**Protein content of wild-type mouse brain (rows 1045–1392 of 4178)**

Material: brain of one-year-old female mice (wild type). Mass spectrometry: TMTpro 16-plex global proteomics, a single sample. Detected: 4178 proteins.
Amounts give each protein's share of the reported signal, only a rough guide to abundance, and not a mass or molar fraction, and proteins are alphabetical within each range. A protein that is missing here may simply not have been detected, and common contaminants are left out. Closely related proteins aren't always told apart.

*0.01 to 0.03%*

| gene name | accession | name |
| --- | --- | --- |
| Abcb7 | Q61102 | Iron-sulfur clusters transporter ABCB7, mitochondrial |
| Abcd3 | P55096 | ATP-binding cassette sub-family D member 3 |
| Ablim1 | Q8K4G5 | Actin-binding LIM protein 1 |
| Abr | Q5SSL4 | Active breakpoint cluster region-related protein |
| Acaca | Q5SWU9 | Acetyl-CoA carboxylase 1 |
| Acads | Q07417 | Short-chain specific acyl-CoA dehydrogenase, mitochondrial |
| Acadsb | Q9DBL1 | Short/branched chain specific acyl-CoA dehydrogenase, mitochondrial |
| Acat2 | Q8CAY6 | Acetyl-CoA acetyltransferase, cytosolic |
| Acin1 | Q9JIX8 | Apoptotic chromatin condensation inducer in the nucleus |
| Acp1 | Q9D358 | Low molecular weight phosphotyrosine protein phosphatase |
| Acsbg1 | Q99PU5 | Long-chain-fatty-acid--CoA ligase ACSBG1 |
| Acss1 | Q99NB1 | Acetyl-coenzyme A synthetase 2-like, mitochondrial |
| Acy1 | Q99JW2 | Aminoacylase-1 |
| Acyp1 | P56376 | Acylphosphatase-1 |
| Adcy5 | P84309 | Adenylate cyclase type 5 |
| Adsl | P54822 | Adenylosuccinate lyase |
| Afdn | Q9QZQ1 | Afadin |
| Agpat3 | Q9D517 | 1-acyl-sn-glycerol-3-phosphate acyltransferase gamma |
| Agrn | A2ASQ1 | Agrin |
| Ahcyl2 | Q68FL4 | Putative adenosylhomocysteinase 3 |
| Alad | P10518 | Delta-aminolevulinic acid dehydratase |
| Aldh1b1 | Q9CZS1 | Aldehyde dehydrogenase X, mitochondrial |
| Alg2 | Q9DBE8 | Alpha-1,3/1,6-mannosyltransferase ALG2 |
| Anxa11 | P97384 | Annexin A11 |
| Anxa4 | P97429 | Annexin A4 |
| Ap1m1 | P35585 | AP-1 complex subunit mu-1 |
| Ap3b1 | Q9Z1T1 | AP-3 complex subunit beta-1 |
| Apeh | Q8R146 | Acylamino-acid-releasing enzyme |
| Api5 | O35841 | Apoptosis inhibitor 5 |
| Aqp4 | P55088 | Aquaporin-4 |
| Arfgef2 | A2A5R2 | Brefeldin A-inhibited guanine nucleotide-exchange protein 2 |
| Arl8b | Q9CQW2 | ADP-ribosylation factor-like protein 8B |
| Arpc5 | Q9CPW4 | Actin-related protein 2/3 complex subunit 5 |
| Arpc5l | Q9D898 | Actin-related protein 2/3 complex subunit 5-like protein |
| Arrb1 | Q8BWG8 | Beta-arrestin-1 |
| Asah1 | Q9WV54 | Acid ceramidase |
| Atg7 | Q9D906 | Ubiquitin-like modifier-activating enzyme ATG7 |
| Atl3 | Q91YH5 | Atlastin-3 |
| Bcat1 | P24288 | Branched-chain-amino-acid aminotransferase, cytosolic |
| Cacybp | Q9CXW3 | Calcyclin-binding protein |
| Cadm1 | Q8R5M8 | Cell adhesion molecule 1 |
| Capns1 | O88456 | Calpain small subunit 1 |
| Caprin1 | Q60865 | Caprin-1 |
| Cbx1 | P83917 | Chromobox protein homolog 1 |
| Ccsap | Q8QZT2 | Centriole, cilia and spindle-associated protein |
| Cdc42bpb | Q7TT50 | Serine/threonine-protein kinase MRCK beta |
| Chdh | Q8BJ64 | Choline dehydrogenase, mitochondrial |
| Chordc1 | Q9D1P4 | Cysteine and histidine-rich domain-containing protein 1 |
| Cirbp | P60824 | Cold-inducible RNA-binding protein |
| Clic1 | Q9Z1Q5 | Chloride intracellular channel protein 1 |
| Cmas | Q99KK2 | N-acylneuraminate cytidylyltransferase |
| Cnn3 | Q9DAW9 | Calponin-3 |
| Cnot1 | Q6ZQ08 | CCR4-NOT transcription complex subunit 1 |
| Col12a1 | Q60847 | Collagen alpha-1(XII) chain |
| Col6a1 | Q04857 | Collagen alpha-1(VI) chain |
| Col6a2 | Q02788 | Collagen alpha-2(VI) chain |
| Comt | O88587 | Catechol O-methyltransferase |
| Cops3 | O88543 | COP9 signalosome complex subunit 3 |
| Cops5 | O35864 | COP9 signalosome complex subunit 5 |
| Coro1b | Q9WUM3 | Coronin-1B |
| Coro2b | Q8BH44 | Coronin-2B |
| Coro7 | Q9D2V7 | Coronin-7 |
| Cox6a1 | P43024 | Cytochrome c oxidase subunit 6A1, mitochondrial |
| Cox7a2 | P48771 | Cytochrome c oxidase subunit 7A2, mitochondrial |
| Cpe | Q00493 | Carboxypeptidase E |
| Crip2 | Q9DCT8 | Cysteine-rich protein 2 |
| Cst3 | P21460 | Cystatin-C |
| Cul1 | Q9WTX6 | Cullin-1 |
| Cul2 | Q9D4H8 | Cullin-2 |
| Cul5 | Q9D5V5 | Cullin-5 |
| Cyfip1 | Q7TMB8 | Cytoplasmic FMR1-interacting protein 1 |
| Dcn | P28654 | Decorin |
| Ddost | O54734 | Dolichyl-diphosphooligosaccharide--protein glycosyltransferase 48 kDa subunit |
| Ddx17 | Q501J6 | Probable ATP-dependent RNA helicase DDX17 |
| Ddx6 | P54823 | Probable ATP-dependent RNA helicase DDX6 |
| Dhx15 | O35286 | ATP-dependent RNA helicase DHX15 |
| Dmtn | Q9WV69 | Dematin |
| Dnpep | Q9Z2W0 | Aspartyl aminopeptidase |
| Dst | Q91ZU6 | Dystonin |
| Dync1i2 | O88487 | Cytoplasmic dynein 1 intermediate chain 2 |
| Ech1 | O35459 | Delta(3,5)-Delta(2,4)-dienoyl-CoA isomerase, mitochondrial |
| Echdc1 | Q9D9V3 | Ethylmalonyl-CoA decarboxylase |
| Eci2 | Q9WUR2 | Enoyl-CoA delta isomerase 2 |
| Ecpas | Q6PDI5 | Proteasome adapter and scaffold protein ECM29 |
| Eftud2 | O08810 | 116 kDa U5 small nuclear ribonucleoprotein component |
| Eif1ax | Q8BMJ3 | Eukaryotic translation initiation factor 1A, X-chromosomal |
| Eif2s3x | Q9Z0N1 | Eukaryotic translation initiation factor 2 subunit 3, X-linked |
| Eif3c | Q8R1B4 | Eukaryotic translation initiation factor 3 subunit C |
| Eif3d | O70194 | Eukaryotic translation initiation factor 3 subunit D |
| Eif3g | Q9Z1D1 | Eukaryotic translation initiation factor 3 subunit G |
| Eif3l | Q8QZY1 | Eukaryotic translation initiation factor 3 subunit L |
| Eif4g2 | Q62448 | Eukaryotic translation initiation factor 4 gamma 2 |
| Eif4h | Q9WUK2 | Eukaryotic translation initiation factor 4H |
| Eif5 | P59325 | Eukaryotic translation initiation factor 5 |
| Enpp6 | Q8BGN3 | Glycerophosphocholine cholinephosphodiesterase ENPP6 |
| Epb41 | P48193 | Protein 4.1 |
| Epdr1 | Q99M71 | Mammalian ependymin-related protein 1 |
| Ephx1 | Q9D379 | Epoxide hydrolase 1 |
| Epn1 | Q80VP1 | Epsin-1 |
| Etf1 | Q8BWY3 | Eukaryotic peptide chain release factor subunit 1 |
| Ewsr1 | Q61545 | RNA-binding protein EWS |
| Fau | P62862 | Ubiquitin-like FUBI-ribosomal protein eS30 fusion protein |
| Fech | P22315 | Ferrochelatase, mitochondrial |
| Fis1 | Q9CQ92 | Mitochondrial fission 1 protein |
| Fkbp2 | P45878 | Peptidyl-prolyl cis-trans isomerase FKBP2 |
| Fkbp3 | Q62446 | Peptidyl-prolyl cis-trans isomerase FKBP3 |
| Flot1 | O08917 | Flotillin-1 |
| Gabra1 | P62812 | Gamma-aminobutyric acid receptor subunit alpha-1 |
| Gad2 | P48320 | Glutamate decarboxylase 2 |
| Gfm1 | Q8K0D5 | Elongation factor G, mitochondrial |
| Gja1 | P23242 | Gap junction alpha-1 protein |
| Gmpr2 | Q99L27 | GMP reductase 2 |
| Gnai1 | B2RSH2 | Guanine nucleotide-binding protein G(i) subunit alpha-1 |
| Gng3 | P63216 | Guanine nucleotide-binding protein G(I)/G(S)/G(O) subunit gamma-3 |
| Gpr158 | Q8C419 | Metabotropic glycine receptor |
| Gpx4 | O70325 | Phospholipid hydroperoxide glutathione peroxidase GPX4 |
| Grb2 | Q60631 | Growth factor receptor-bound protein 2 |
| Grhpr | Q91Z53 | Glyoxylate reductase/hydroxypyruvate reductase |
| Grm3 | Q9QYS2 | Metabotropic glutamate receptor 3 |
| Gsk3b | Q9WV60 | Glycogen synthase kinase-3 beta |
| Gsr | P47791 | Glutathione reductase, mitochondrial |
| Gss | P51855 | Glutathione synthetase |
| Gstk1 | Q9DCM2 | Glutathione S-transferase kappa 1 |
| Gstm7 | Q80W21 | Glutathione S-transferase Mu 7 |
| Gsto1 | O09131 | Glutathione S-transferase omega-1 |
| Gys1 | Q9Z1E4 | Glycogen [starch] synthase, muscle |
| Hars1 | Q61035 | Histidine--tRNA ligase, cytoplasmic |
| Hcn2 | O88703 | Potassium/sodium hyperpolarization-activated cyclic nucleotide-gated channel 2 |
| Hdgfl3 | Q9JMG7 | Hepatoma-derived growth factor-related protein 3 |
| Hebp1 | Q9R257 | Heme-binding protein 1 |
| Hepacam | Q640R3 | Hepatic and glial cell adhesion molecule |
| Hip1r | Q9JKY5 | Huntingtin-interacting protein 1-related protein |
| Hmga1 | P17095 | High mobility group protein HMG-I/HMG-Y |
| Hnrnpdl | Q9Z130 | Heterogeneous nuclear ribonucleoprotein D-like |
| Hnrnph2 | P70333 | Heterogeneous nuclear ribonucleoprotein H2 |
| Hpcal1 | P62748 | Hippocalcin-like protein 1 |
| Hsd17b12 | O70503 | Very-long-chain 3-oxoacyl-CoA reductase |
| Hspa2 | P17156 | Heat shock-related 70 kDa protein 2 |
| Idi1 | P58044 | Isopentenyl-diphosphate Delta-isomerase 1 |
| Ilf3 | Q9Z1X4 | Interleukin enhancer-binding factor 3 |
| Ilk | O55222 | Scaffold protein ILK |
| Inpp5a | Q7TNC9 | Inositol polyphosphate-5-phosphatase A |
| Ipo7 | Q9EPL8 | Importin-7 |
| Iqgap2 | Q3UQ44 | Ras GTPase-activating-like protein IQGAP2 |
| Itgb1 | P09055 | Integrin beta-1 |
| Kars1 | Q99MN1 | Lysine--tRNA ligase |
| Khsrp | Q3U0V1 | Far upstream element-binding protein 2 |
| Kiaa0513 | Q8R0A7 | Uncharacterized protein KIAA0513 |
| Kif1a | P33173 | Kinesin-like protein KIF1A |
| Kif21a | Q9QXL2 | Kinesin-like protein KIF21A |
| Ktn1 | Q61595 | Kinectin |
| Kyat3 | Q71RI9 | Kynurenine--oxoglutarate transaminase 3 |
| Lactb | Q9EP89 | Serine beta-lactamase-like protein LACTB, mitochondrial |
| Lama5 | Q61001 | Laminin subunit alpha-5 |
| Lamb1 | P02469 | Laminin subunit beta-1 |
| Lgals1 | P16045 | Galectin-1 |
| Lima1 | Q9ERG0 | LIM domain and actin-binding protein 1 |
| Lin7a | Q8JZS0 | Protein lin-7 homolog A |
| Lrpap1 | P55302 | Alpha-2-macroglobulin receptor-associated protein |
| Lrrc57 | Q9D1G5 | Leucine-rich repeat-containing protein 57 |
| Luc7l3 | Q5SUF2 | Luc7-like protein 3 |
| Lum | P51885 | Lumican |
| Madd | Q80U28 | MAP kinase-activating death domain protein |
| Man2c1 | Q91W89 | Alpha-mannosidase 2C1 |
| Maoa | Q64133 | Amine oxidase [flavin-containing] A |
| Map6d1 | Q14BB9 | MAP6 domain-containing protein 1 |
| Mars1 | Q68FL6 | Methionine--tRNA ligase, cytoplasmic |
| Mat2a | Q3THS6 | S-adenosylmethionine synthase isoform type-2 |
| Mccc1 | Q99MR8 | Methylcrotonoyl-CoA carboxylase subunit alpha, mitochondrial |
| Mcu | Q3UMR5 | Calcium uniporter protein, mitochondrial |
| Micos13 | Q8R404 | MICOS complex subunit MIC13 |
| Mobp | Q9D2P8 | Myelin-associated oligodendrocyte basic protein |
| Mpi | Q924M7 | Mannose-6-phosphate isomerase |
| Mpp2 | Q9WV34 | MAGUK p55 subfamily member 2 |
| Mprip | P97434 | Myosin phosphatase Rho-interacting protein |
| Mtch2 | Q791V5 | Mitochondrial carrier homolog 2 |
| Mtcl3 | Q6NZL0 | Microtubule cross-linking factor 3 |
| Mtfr1l | Q9CWE0 | Mitochondrial fission regulator 1-like |
| Mtnd4 | P03911 | NADH-ubiquinone oxidoreductase chain 4 |
| Mtor | Q9JLN9 | Serine/threonine-protein kinase mTOR |
| Mvp | Q9EQK5 | Major vault protein |
| Myo1c | Q9WTI7 | Unconventional myosin-Ic |
| Nadk2 | Q8C5H8 | NAD kinase 2, mitochondrial |
| Nap1l1 | P28656 | Nucleosome assembly protein 1-like 1 |
| Nbea | Q9EPN1 | Neurobeachin |
| Nckipsd | Q9ESJ4 | NCK-interacting protein with SH3 domain |
| Ndrg1 | Q62433 | Protein NDRG1 |
| Ndrg3 | Q9QYF9 | Protein NDRG3 |
| Ndufa3 | Q9CQ91 | NADH dehydrogenase [ubiquinone] 1 alpha subcomplex subunit 3 |
| Ndufb11 | O09111 | NADH dehydrogenase [ubiquinone] 1 beta subcomplex subunit 11, mitochondrial |
| Ndufb4 | Q9CQC7 | NADH dehydrogenase [ubiquinone] 1 beta subcomplex subunit 4 |
| Ndufb6 | Q3UIU2 | NADH dehydrogenase [ubiquinone] 1 beta subcomplex subunit 6 |
| Ndufb8 | Q9D6J5 | NADH dehydrogenase [ubiquinone] 1 beta subcomplex subunit 8, mitochondrial |
| Ndufb9 | Q9CQJ8 | NADH dehydrogenase [ubiquinone] 1 beta subcomplex subunit 9 |
| Nid1 | P10493 | Nidogen-1 |
| Nid2 | O88322 | Nidogen-2 |
| Nipsnap3b | Q9CQE1 | Protein NipSnap homolog 3B |
| Nit2 | Q9JHW2 | Omega-amidase NIT2 |
| Nln | Q91YP2 | Neurolysin, mitochondrial |
| Nudt3 | Q9JI46 | Diphosphoinositol polyphosphate phosphohydrolase 1 |
| Numa1 | E9Q7G0 | Nuclear mitotic apparatus protein 1 |
| Omg | Q63912 | Oligodendrocyte-myelin glycoprotein |
| Osbpl8 | B9EJ86 | Oxysterol-binding protein-related protein 8 |
| P33monox | Q9DBN4 | Putative monooxygenase p33MONOX |
| Pak1 | O88643 | Serine/threonine-protein kinase PAK 1 |
| Pck2 | Q8BH04 | Phosphoenolpyruvate carboxykinase [GTP], mitochondrial |
| Pcyt2 | Q922E4 | Ethanolamine-phosphate cytidylyltransferase |
| Pdap1 | Q3UHX2 | 28 kDa heat- and acid-stable phosphoprotein |
| Pdcd5 | P56812 | Programmed cell death protein 5 |
| Pde1b | Q01065 | Dual specificity calcium/calmodulin-dependent 3',5'-cyclic nucleotide phosphodiesterase 1B |
| Pdk2 | Q9JK42 | [Pyruvate dehydrogenase (acetyl-transferring)] kinase isozyme 2, mitochondrial |
| Pdlim5 | Q8CI51 | PDZ and LIM domain protein 5 |
| Pdxdc1 | Q99K01 | Pyridoxal-dependent decarboxylase domain-containing protein 1 |
| Pecr | Q99MZ7 | Peroxisomal trans-2-enoyl-CoA reductase |
| Pfdn6 | Q03958 | Prefoldin subunit 6 |
| Pgls | Q9CQ60 | 6-phosphogluconolactonase |
| Pgm2 | Q7TSV4 | Phosphopentomutase |
| Pgm3 | Q9CYR6 | Phosphoacetylglucosamine mutase |
| Phpt1 | Q9DAK9 | 14 kDa phosphohistidine phosphatase |
| Plaa | P27612 | Phospholipase A-2-activating protein |
| Plin3 | Q9DBG5 | Perilipin-3 |
| Plin4 | O88492 | Perilipin-4 |
| Plpp3 | Q99JY8 | Phospholipid phosphatase 3 |
| Pmm2 | Q9Z2M7 | Phosphomannomutase 2 |
| Pmpca | Q9DC61 | Mitochondrial-processing peptidase subunit alpha |
| Pnn | O35691 | Pinin |
| Pnp | P23492 | Purine nucleoside phosphorylase |
| Ppm1a | P49443 | Protein phosphatase 1A |
| Ppp1ca | P62137 | Serine/threonine-protein phosphatase PP1-alpha catalytic subunit |
| Ppp1r9b | Q6R891 | Neurabin-2 |
| Ppp2r5e | Q61151 | Serine/threonine-protein phosphatase 2A 56 kDa regulatory subunit epsilon isoform |
| Ppp3cb | P48453 | Serine/threonine-protein phosphatase 2B catalytic subunit beta isoform |
| Prepl | Q8C167 | Prolyl endopeptidase-like |
| Prkcsh | O08795 | Glucosidase 2 subunit beta |
| Prps1 | Q9D7G0 | Ribose-phosphate pyrophosphokinase 1 |
| Prpsap2 | Q8R574 | Phosphoribosyl pyrophosphate synthase-associated protein 2 |
| Psmb1 | O09061 | Proteasome subunit beta type-1 |
| Psmb2 | Q9R1P3 | Proteasome subunit beta type-2 |
| Psmb3 | Q9R1P1 | Proteasome subunit beta type-3 |
| Psmb4 | P99026 | Proteasome subunit beta type-4 |
| Psmb5 | O55234 | Proteasome subunit beta type-5 |
| Psmb6 | Q60692 | Proteasome subunit beta type-6 |
| Psmc6 | P62334 | 26S proteasome regulatory subunit 10B |
| Psmd4 | O35226 | 26S proteasome non-ATPase regulatory subunit 4 |
| Psmd6 | Q99JI4 | 26S proteasome non-ATPase regulatory subunit 6 |
| Ptbp1 | P17225 | Polypyrimidine tract-binding protein 1 |
| Ptk2b | Q9QVP9 | Protein-tyrosine kinase 2-beta |
| Ptpn11 | P35235 | Tyrosine-protein phosphatase non-receptor type 11 |
| Rab21 | P35282 | Ras-related protein Rab-21 |
| Rad23a | P54726 | UV excision repair protein RAD23 homolog A |
| Raly | Q64012 | RNA-binding protein Raly |
| Rap1gap | A2ALS5 | Rap1 GTPase-activating protein 1 |
| Rapgef2 | Q8CHG7 | Rap guanine nucleotide exchange factor 2 |
| Rbbp4 | Q60972 | Histone-binding protein RBBP4 |
| Rbbp9 | O88851 | Serine hydrolase RBBP9 |
| Rcc2 | Q8BK67 | Protein RCC2 |
| Relch | Q148V7 | RAB11-binding protein RELCH |
| Rheb | Q921J2 | GTP-binding protein Rheb |
| Rmdn1 | Q9DCV4 | Regulator of microtubule dynamics protein 1 |
| Rnpep | Q8VCT3 | Aminopeptidase B |
| Rock1 | P70335 | Rho-associated protein kinase 1 |
| Rpl10 | Q6ZWV3 | Large ribosomal subunit protein uL16 |
| Rpl12 | P35979 | Large ribosomal subunit protein uL11 |
| Rpl18 | P35980 | Large ribosomal subunit protein eL18 |
| Rpl18a | P62717 | Large ribosomal subunit protein eL20 |
| Rpl3 | P27659 | Large ribosomal subunit protein uL3 |
| Rpl30 | P62889 | Large ribosomal subunit protein eL30 |
| Rpl4 | Q9D8E6 | Large ribosomal subunit protein uL4 |
| Rplp1 | P47955 | Large ribosomal subunit protein P1 |
| Rplp2 | P99027 | Large ribosomal subunit protein P2 |
| Rps12 | P63323 | Small ribosomal subunit protein eS12 |
| Rps18 | P62270 | Small ribosomal subunit protein uS13 |
| Rps20 | P60867 | Small ribosomal subunit protein uS10 |
| Rps23 | P62267 | Small ribosomal subunit protein uS12 |
| Rps6 | P62754 | Small ribosomal subunit protein eS6 |
| Ruvbl2 | Q9WTM5 | RuvB-like 2 |
| S100a1 | P56565 | Protein S100-A1 |
| Safb2 | Q80YR5 | Scaffold attachment factor B2 |
| Scamp1 | Q8K021 | Secretory carrier-associated membrane protein 1 |
| Scamp5 | Q9JKD3 | Secretory carrier-associated membrane protein 5 |
| Scn1b | P97952 | Sodium channel regulatory subunit beta-1 |
| Scn2a | B1AWN6 | Sodium channel protein type 2 subunit alpha |
| Scn2b | Q56A07 | Sodium channel regulatory subunit beta-2 |
| Sec22b | O08547 | Vesicle-trafficking protein SEC22b |
| Sec23a | Q01405 | Protein transport protein Sec23A |
| Septin11 | Q8C1B7 | Septin-11 |
| Sf3a1 | Q8K4Z5 | Splicing factor 3A subunit 1 |
| Sf3b1 | Q99NB9 | Splicing factor 3B subunit 1 |
| Sh3bgrl | Q9JJU8 | Adapter Sh3bgrl |
| Sh3gl1 | Q62419 | Endophilin-A2 |
| Sh3glb1 | Q9JK48 | Endophilin-B1 |
| Shank3 | Q4ACU6 | SH3 and multiple ankyrin repeat domains protein 3 |
| Shmt2 | Q9CZN7 | Serine hydroxymethyltransferase, mitochondrial |
| Slc25a13 | Q9QXX4 | Electrogenic aspartate/glutamate antiporter SLC25A13, mitochondrial |
| Slc27a1 | Q60714 | Long-chain fatty acid transport protein 1 |
| Slc32a1 | O35633 | Vesicular inhibitory amino acid transporter |
| Slc4a10 | Q5DTL9 | Sodium-driven chloride bicarbonate exchanger |
| Slc8a1 | P70414 | Sodium/calcium exchanger 1 |
| Smap2 | Q7TN29 | Stromal membrane-associated protein 2 |
| Snrpb | P27048 | Small nuclear ribonucleoprotein-associated protein B |
| Snrpd3 | P62320 | Small nuclear ribonucleoprotein Sm D3 |
| Snx1 | Q9WV80 | Sorting nexin-1 |
| Snx27 | Q3UHD6 | Sorting nexin-27 |
| Snx5 | Q9D8U8 | Sorting nexin-5 |
| Sort1 | Q6PHU5 | Sortilin |
| Sri | Q6P069 | Sorcin |
| Srsf7 | Q8BL97 | Serine/arginine-rich splicing factor 7 |
| Sst | P60041 | Somatostatin |
| Stt3a | P46978 | Dolichyl-diphosphooligosaccharide--protein glycosyltransferase subunit STT3A |
| Sub1 | P11031 | Activated RNA polymerase II transcriptional coactivator p15 |
| Sugt1 | Q9CX34 | Protein SGT1 homolog |
| Tars1 | Q9D0R2 | Threonine--tRNA ligase 1, cytoplasmic |
| Tbcb | Q9D1E6 | Tubulin-folding cofactor B |
| Thrap3 | Q569Z6 | Thyroid hormone receptor-associated protein 3 |
| Tinagl1 | Q99JR5 | Tubulointerstitial nephritis antigen-like |
| Tjp2 | Q9Z0U1 | Tight junction protein 2 |
| Tmed10 | Q9D1D4 | Transmembrane emp24 domain-containing protein 10 |
| Tmed2 | Q9R0Q3 | Transmembrane emp24 domain-containing protein 2 |
| Tmem65 | Q4VAE3 | Transmembrane protein 65 |
| Tmod1 | P49813 | Tropomodulin-1 |
| Tmod3 | Q9JHJ0 | Tropomodulin-3 |
| Tmsb4x | P20065 | Thymosin beta-4 |
| Tmx4 | Q8C0L0 | Thioredoxin-related transmembrane protein 4 |
| Tollip | Q9QZ06 | Toll-interacting protein |
| Tpd52 | Q62393 | Tumor protein D52 |
| Tpd52l2 | Q9CYZ2 | Tumor protein D54 |
| Tpm4 | Q6IRU2 | Tropomyosin alpha-4 chain |
| Tsn | Q62348 | Translin |
| Tuba8 | Q9JJZ2 | Tubulin alpha-8 chain |
| Twf1 | Q91YR1 | Twinfilin-1 |
| Twf2 | Q9Z0P5 | Twinfilin-2 |
| Txndc5 | Q91W90 | Thioredoxin domain-containing protein 5 |
| Txnl1 | Q8CDN6 | Thioredoxin-like protein 1 |
| U2af2 | P26369 | Splicing factor U2AF 65 kDa subunit |
| Ube2o | Q6ZPJ3 | (E3-independent) E2 ubiquitin-conjugating enzyme UBE2O |
| Ubqln2 | Q9QZM0 | Ubiquilin-2 |
| Uqcrq | Q9CQ69 | Cytochrome b-c1 complex subunit 8 |
| Usp7 | Q6A4J8 | Ubiquitin carboxyl-terminal hydrolase 7 |
| Vcan | Q62059 | Versican core protein |
| Vps13c | Q8BX70 | Intermembrane lipid transfer protein VPS13C |
| Vps29 | Q9QZ88 | Vacuolar protein sorting-associated protein 29 |
| Vps45 | P97390 | Vacuolar protein sorting-associated protein 45 |
| Vps4a | Q8VEJ9 | Vacuolar protein sorting-associated protein 4A |
| Wasf1 | Q8R5H6 | Actin-binding protein WASF1 |
| Washc2 | Q6PGL7 | WASH complex subunit 2 |
| Wdr47 | Q8CGF6 | WD repeat-containing protein 47 |
| Wfs1 | P56695 | Wolframin |
| Xdh | Q00519 | Xanthine dehydrogenase/oxidase |